Canis lupus GLS Glutaminase

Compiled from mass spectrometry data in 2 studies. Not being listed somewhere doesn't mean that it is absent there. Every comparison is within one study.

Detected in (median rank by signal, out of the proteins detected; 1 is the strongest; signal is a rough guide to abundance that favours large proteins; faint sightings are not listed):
MDCK cells (Canis lupus familiaris with Influenza A virus)	rank 440 of 1300 (1 study)
endothelial colony-forming cells	rank 1100 of 7200 (1 study)
SI-6 cells (Canis lupus familiaris with Influenza A virus)	rank 530 of 1300 (1 study)